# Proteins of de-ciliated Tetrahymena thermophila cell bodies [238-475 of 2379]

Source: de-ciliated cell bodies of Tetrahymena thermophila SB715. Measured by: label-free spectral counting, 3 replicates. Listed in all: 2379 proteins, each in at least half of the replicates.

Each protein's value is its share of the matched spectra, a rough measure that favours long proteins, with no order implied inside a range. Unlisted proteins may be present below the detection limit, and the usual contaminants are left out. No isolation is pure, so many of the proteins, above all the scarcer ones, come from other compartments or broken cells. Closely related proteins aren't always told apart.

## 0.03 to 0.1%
ACBD7; ARPC1A/B; ATG7; ATP1; BBC42; BBC53; BSU2; CBF5; CCF3; CCF4; CCF8; CCF9; CCT6.
CCT7; CCT8; CMB1; CMBL; COPA; COPB2; COPG; COPS3; CRN1; CTH90; DRH1; DRH19; DRH29.
DYH1; EMLfamily-1; FARS; FBP1; FIB1; FTT49; GND1; GPM2; GRL1; GRL4; GRPE1; GRT1; GST19.
GST62; HIB1; HMG1; HSP10; IMA1; IMB4; MAK1; MDH3; MLP1; MPK6; NOT1; NUG1; PARP4.
PFDN2-1; PMPCB; PPI15; PPI2; PPP2R5family; PRF1; PSMA5; PSMA7; PSMC6; PSMD11; PSMD13; PSMD3; PSMD6.
RAB1A; RAD23; RAN1; RLI1; RRM34; RVB1; SMC2; SMC4; SPI1; SQS1; TPD3�; TTHERM_000079459 (Papain family cysteine protease) [W7XJZ4]; TTHERM_000088159 (Serine/threonine protein phosphatase 2A) [W7X744].
TTHERM_000128319 (Amylo-alpha-1,6-glucosidase" glycogen catabolic process) [W7XI56]; TTHERM_00013110 (Importin-beta amine-terminal domain protein protein import into nucleus) [Q22RS7]; TTHERM_00013760 (Uncharacterized protein) [Q22RL2]; TTHERM_000145639 (Elongation factor Ts, mitochondrial (EF-Ts) (EF-TsMt)) [W7XFP0]; TTHERM_00038970 (FAD/FMN-binding family oxidoreductase) [Q22M22]; TTHERM_000442899 (Kinase domain protein) [W7XC24]; TTHERM_00044990 (Fumarylacetoacetase (EC 3.7.1.2) (Fumarylacetoacetate hydrolase) L-phenylalanine catabolic process) [Q23DU3]; TTHERM_00047660 (Thioredoxin glutathione reductase cell redox homeostasis) [Q23DC5]; TTHERM_000499375 (Aminomethyltransferase (EC 2.1.2.10) (Glycine cleavage system T protein) glycine catabolic process) [W7XFG4]; TTHERM_00050590 (Nucleolar protein ribosome biogenesis) [Q23D31]; TTHERM_00051840 (Uncharacterized protein) [Q23D05]; TTHERM_00052400 (Cystathionine beta-lyase/cystathionine gamma-synthase transsulfuration) [Q23CV0]; TTHERM_00052420 (Asparagine synthase (glutamine-hydrolyzing) (EC 6.3.5.4) asparagine biosynthetic process) [Q23CU8].
TTHERM_000530149 (Glycerol-3-phosphate dehydrogenase) [W7XHC6]; TTHERM_00070820 (von willebrand factor type A domain protein, putative) [I7M701]; TTHERM_00073200 (Sec23/Sec24 trunk domain protein endoplasmic reticulum to Golgi vesicle-mediated transport) [Q23GE6]; TTHERM_00077450 (Glycoprotein) [Q23G19]; TTHERM_00077599 (Zinc-binding alcohol dehydrogenase family protein) [A4VDY4]; TTHERM_000784559 (Pyruvate dehydrogenase E1 component subunit beta (EC 1.2.4.1) acetyl-CoA biosynthetic process from pyruvate) [W7X813]; TTHERM_00079270 (Electron transfer flavoprotein subunit alpha (Alpha-ETF)) [Q23FT7]; TTHERM_00079540 (Succinate--CoA ligase) [Q23FR1]; TTHERM_00086970 (Dynamitin protein microtubule-based process) [Q236K0]; TTHERM_000929569 (Uncharacterized protein) [W7X1N3]; TTHERM_000999150 (PLD-like domain protein) [Q225Q9]; TTHERM_001001223 (PLP-dependent L-allo-threonine aldolase cellular amino acid metabolic process) [W7X3R4]; TTHERM_00101310 (Thioredoxin) [Q234R8].
TTHERM_00105150 (Kap beta 3 protein, putative" protein import into nucleus) [Q234I1]; TTHERM_00120980 (Metallo-beta-lactamase family protein glutathione metabolic process) [Q22YX3]; TTHERM_00133500 (Cytochrome C peroxidase response to oxidative stress) [I7MKJ4]; TTHERM_00138600 (IPT/TIG domain protein) [I7M8S9]; TTHERM_00140940 (Class I/II aminotransferase biosynthetic process) [I7MI18]; TTHERM_00142420 (Thioredoxin glutathione reductase cell redox homeostasis) [I7M0S2]; TTHERM_00143770 (Inorganic diphosphatase (EC 3.6.1.1) phosphate-containing compound metabolic process) [I7LU97]; TTHERM_00145090 (Zinc-binding dehydrogenase family oxidoreductase) [I7MDT2]; TTHERM_00149290 (Domain found in IF2B/IF5 protein) [I7ML76]; TTHERM_00151670 (Zinc-binding dehydrogenase family oxidoreductase) [I7MLA1]; TTHERM_00152190 (Serine/threonine-protein phosphatase (EC 3.1.3.16)) [I7MGK0]; TTHERM_00185350 (NEDD8-activating enzyme E1 catalytic subunit (EC 6.2.1.64) protein neddylation) [Q22T77]; TTHERM_00189080 (Rab GDP dissociation inhibitor protein transport) [I7LUZ1].
TTHERM_00190800 (Choline/ethanolamine kinase) [I7MJJ4]; TTHERM_00191620 (2-deoxy-D-ribose 5-phosphate aldolase (EC 4.1.2.4) (Phosphodeoxyriboaldolase) deoxyribonucleotide catabolic process) [I7M828]; TTHERM_00193200 (Serine/Threonine kinase domain protein) [Q23KL5]; TTHERM_00193410 (Glycine hydroxymethyltransferase (EC 2.1.2.1) glycine biosynthetic process from serine) [Q23KJ4]; TTHERM_00194260 (NADH-ubiquinone oxidoreductase 75 kDa subunit ATP synthesis coupled electron transport) [Q23KA9]; TTHERM_00205180 (cAMP-dependent kinase, regulatory protein) [Q22NC5]; TTHERM_00213560 (Serine/Threonine kinase domain protein) [Q22N79]; TTHERM_00214830 (PARP alpha-helical domain-containing protein protein ADP-ribosylation) [Q22N51]; TTHERM_00218880 (EF hand protein) [I7LVY0]; TTHERM_00219300 (PX-SNX8-Mvp1p-like protein) [I7M2G7]; TTHERM_00220990 (Serine/Threonine kinase domain protein) [I7M910]; TTHERM_00241970 (Anamorsin homolog (Fe-S cluster assembly protein DRE2 homolog) iron-sulfur cluster assembly) [I7LXH9]; TTHERM_00249870 (Ubiquitin elongating factor core protein ubiquitin-dependent protein catabolic process) [Q23QU7].
TTHERM_00259350 (Monothiol glutaredoxin-S11 protein) [Q22UE7]; TTHERM_00274520 (Aldo/keto reductase family oxidoreductase) [I7ME93]; TTHERM_00275750 (Electron transfer flavoprotein subunit beta (Beta-ETF)) [I7MJ35]; TTHERM_00277470 (Acetyl-CoA acetyltransferase) [I7MK87]; TTHERM_00283700 (Histidine phosphatase family (Branch protein 1)) [I7MKA9]; TTHERM_00283870 (Transmembrane protein, putative) [I7MKB2]; TTHERM_00284030 (Eukaryotic translation initiation factor 3, putative) [I7MKB5]; TTHERM_00295120 (Vacuolar protein sorting-associated protein 35 "protein transport) [I7LUE5]; TTHERM_00300640 (Aldo/keto reductase family oxidoreductase potassium ion transport) [I7MAD0]; TTHERM_00332200 (FAD linked oxidase family protein) [I7MAX7]; TTHERM_00339700 (RRM domain-containing protein) [I7MK11]; TTHERM_00340040 (M20/M25/M40 family peptidase) [I7M895]; TTHERM_00340060 (M20/M25/M40 family peptidase) [I7MER5].
TTHERM_00340240 (Uncharacterized protein) [I7MK24]; TTHERM_00348060 (Acyl-coenzyme A oxidase fatty acid beta-oxidation) [I7LWR6]; TTHERM_00355160 (Serine/threonine-protein phosphatase 2A 65 kDa regulatory subunit A beta) [Q22Y55]; TTHERM_00370710 (Acyl-coenzyme A oxidase fatty acid beta-oxidation) [I7MHN7]; TTHERM_00372410 (Zinc-binding dehydrogenase family oxidoreductase) [I7LU32]; TTHERM_00382310 (Protein phosphatase 2C containing protein) [Q23F83]; TTHERM_00391300 (Chaperone protein DnaJ protein folding) [Q233M0]; TTHERM_00405530 (NAD-dependent aldehyde dehydrogenase family protein) [I7M123]; TTHERM_00408760 (Ubiquitin carboxyl-terminal hydrolase (EC 3.4.19.12) protein deubiquitination) [I7MFR4]; TTHERM_00410270 (MaoC-like domain protein) [I7M2J5]; TTHERM_00418290 (Phosphoserine transaminase (EC 2.6.1.52) L-serine biosynthetic process) [Q22NW6]; TTHERM_00419800 (SIT4 phosphatase-associated protein regulation of phosphoprotein phosphatase activity) [I7MD65]; TTHERM_00420790 (EF-hand pair protein) [I7LTQ6].
TTHERM_00429910 (CTP:phosphoethanolamine cytidylyltransferase (EC 2.7.7.14) phosphatidylethanolamine biosynthetic process) [Q231G9]; TTHERM_00441900 (Tetratricopeptide repeat protein) [I7MGT1]; TTHERM_00444470 (S-adenosylmethionine synthase (EC 2.5.1.6) one-carbon metabolic process) [I7MHK8]; TTHERM_00446240 (Homogentisate 1,2-dioxygenase (EC 1.13.11.5) (Homogentisate oxygenase) (Homogentisic acid oxidase) (Homogentisicase)" L-phenylalanine catabolic process) [I7MLV5]; TTHERM_00455270 (Uncharacterized protein) [I7MM35]; TTHERM_00456850 (cAMP-dependent kinase, regulatory protein) [I7MA93]; TTHERM_00463450 (Serine hydroxymethyltransferase (EC 2.1.2.1) glycine biosynthetic process from serine) [Q23PT8]; TTHERM_00464950 (Glycoside hydrolase family 31 protein carbohydrate metabolic process) [I7MAK1]; TTHERM_00474930 (Myosin-like coiled-coil protein) [I7M3M2]; TTHERM_00486780 (Amidinotransferase) [I7MCZ9]; TTHERM_00494849 (Uncharacterized protein) [A4VD25]; TTHERM_00502130 (Calcium-dependent kinase) [I7LWJ8]; TTHERM_00526310 (Aldo/keto reductase family oxidoreductase) [I7LY68].
TTHERM_00526449 (Aldo/keto reductase family oxidoreductase potassium ion transport) [A4VCN4]; TTHERM_00532030 (Protein farnesyltransferase/geranylgeranyltransferase type-1 subunit alpha protein prenylation) [Q248G4]; TTHERM_00535690 (TIP41like family protein regulation of phosphoprotein phosphatase activity) [I7M3I9]; TTHERM_00537300 (Ribose-phosphate pyrophosphokinase nucleoside metabolic process) [I7MHU9]; TTHERM_00537400 (Uncharacterized protein) [I7M3K4]; TTHERM_00569060 (Adenylyl cyclase-associated protein actin filament organization) [Q24I68]; TTHERM_00591660 (Importin-beta amine-terminal domain protein intracellular protein transport) [I7LVU3]; TTHERM_00600709 (Eukaryotic translation initiation factor 3 subunit E) [A4VF39]; TTHERM_00632930 (Non-specific serine/threonine protein kinase (EC 2.7.11.1)) [Q22X60]; TTHERM_00637030 (Uncharacterized protein) [Q22HK0]; TTHERM_00647500 (Hydantoinase/oxoprolinase amine-terminal region protein) [I7M4K2]; TTHERM_00648930 (Translation initiation factor, putative) [I7M682]; TTHERM_00659130 (Defective in cullin neddylation protein) [I7MA78].
TTHERM_00659131 (WD_REPEATS_REGION domain-containing protein endoplasmic reticulum to Golgi vesicle-mediated transport) [A4VCZ5]; TTHERM_00666680 (Phospholipase a2 activating protein, putative) [Q23TB4]; TTHERM_00673440 (Uncharacterized protein) [Q23E18]; TTHERM_00675680 (Ankyrin domain protein) [Q23DZ2]; TTHERM_00678170 (Phosphoserine transaminase (EC 2.6.1.52) L-serine biosynthetic process) [I7MB37]; TTHERM_00678220 (NAD-dependent aldehyde dehydrogenase family protein) [I7MB38]; TTHERM_00684540 (NOL1/NOP2/sun family protein) [I7MAM9]; TTHERM_00688570 (Amine-terminal domain alanine racemase) [I7MAY3]; TTHERM_00723390 (NAD-dependent isocitrate dehydrogenase) [I7MFR5]; TTHERM_00760600 (Proline iminopeptidase (PIP) (EC 3.4.11.5) (Prolyl aminopeptidase)) [I7LZI8]; TTHERM_00772060 (Eukaryotic translation initiation factor 5B (Translation initiation factor IF-2)) [Q23AP3]; TTHERM_00773160 (Acyl-coenzyme A oxidase fatty acid beta-oxidation) [I7M5Z3]; TTHERM_00773610 (Enoyl-CoA hydratase/isomerase) [I7MCH4].
TTHERM_00784680 (RING-type domain-containing protein) [Q231M1]; TTHERM_00787240 (Aminotransferase class-III protein) [Q23ZD9]; TTHERM_00787250 (Glutamate dehydrogenase cellular amino acid metabolic process) [Q23ZD8]; TTHERM_00809400 (NAD-dependent succinate-semialdehyde dehydrogenase) [Q233N4]; TTHERM_00823400 (CAP-gly domain protein) [I7LZF4]; TTHERM_00826840 (Peptidase M16 inactive domain protein proteolysis) [Q22EI4]; TTHERM_00848090 (Eukaryotic translation initiation factor 2 alpha subunit) [Q22US0]; TTHERM_00926990 (Endoribonuclease L-PSP protein) [Q22DW0]; TTHERM_00969600 (Serine/Threonine kinase domain protein) [Q24DL4]; TTHERM_00971710 (Thioredoxin family protein) [Q24DK2]; TTHERM_00979780 (Pyruvate dehydrogenase E1 component subunit beta (EC 1.2.4.1) acetyl-CoA biosynthetic process from pyruvate) [Q23JH9]; TTHERM_00997520 (Biopterin-dependent aromatic amino acid hydroxylase aromatic amino acid family metabolic process) [Q23R09]; TTHERM_00997670 (Inorganic diphosphatase (EC 3.6.1.1) phosphate-containing compound metabolic process) [Q23QZ4].
TTHERM_01000170 (GRIP domain-containing protein) [Q24HK7]; TTHERM_01005160 (Protein disulfide isomerase family A protein) [Q22XT0]; TTHERM_01005220 (Glutamine--fructose-6-phosphate transaminase (isomerizing) (EC 2.6.1.16) carbohydrate derivative biosynthetic process) [Q22XS4]; TTHERM_01048110 (Glutamate dehydrogenase cellular amino acid metabolic process) [Q24BX6]; TTHERM_01049320 (Ornithine aminotransferase (EC 2.6.1.13) L-proline biosynthetic process) [Q24BV5]; TTHERM_01084100 (Glutamine synthetase (EC 6.3.1.2) glutamine biosynthetic process) [Q22BV7]; TTHERM_01085680 (Oxidoreductase, short chain dehydrogenase/reductase family protein) [Q22BQ2]; TTHERM_01104920 (Developmentally-regulated GTP-binding protein) [Q24D67]; TTHERM_01164090 (Calmodulin-domain kinase) [Q22AS9]; TTHERM_01169360 (Class V aminotransferase) [Q22AR7]; TTHERM_01222600 (Thioredoxin glutathione reductase cell redox homeostasis) [Q24GS0]; TTHERM_01227740 (Dioxygenase domain protein) [Q239J6]; TTHERM_01243470 (Mif4g domain protein) [Q24BS5].
TTHERM_01250100 (Dihydrothymine dehydrogenase (EC 1.3.1.2) (Dihydrouracil dehydrogenase) beta-alanine biosynthetic process) [Q23YG3]; TTHERM_01256490 (Papain family cysteine protease) [Q239L8]; TTHERM_01289150 (Elongation factor Tu GTP-binding domain protein) [Q22A26]; TTHERM_01321550 (Adenosine/AMP deaminase) [Q232U3]; TTHERM_01344710 (Calmodulin-domain kinase) [Q24FR9]; TTHERM_01369760 (Aspartate transaminase (EC 2.6.1.1) biosynthetic process) [Q23JV0]; TTLL12A; TTP80; TTP95; TWI2; UBA14; URA7�; USPfamily-16.
USPfamily-19; USPfamily-23; WRS1; YARS.